Sus scrofa FREM2 – FRAS1 related extracellular matrix 2

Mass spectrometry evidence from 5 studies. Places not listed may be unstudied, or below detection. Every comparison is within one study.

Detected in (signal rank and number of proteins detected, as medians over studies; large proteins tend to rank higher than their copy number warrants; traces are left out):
  anterior pituitary cells  #930 of 6400 (1 study)
  endometrium  #1800 of 5100 (1 study)
  longissimus dorsi muscle  #2800 of 5100 (1 study)
  pancreas  #3400 of 6500 (2 studies, 3000 to 3700)

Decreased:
  6 months vs 0 months old, large-body Lijiang pigs — longissimus dorsi muscle of large-body Lijiang pigs — 2.3× (n=3)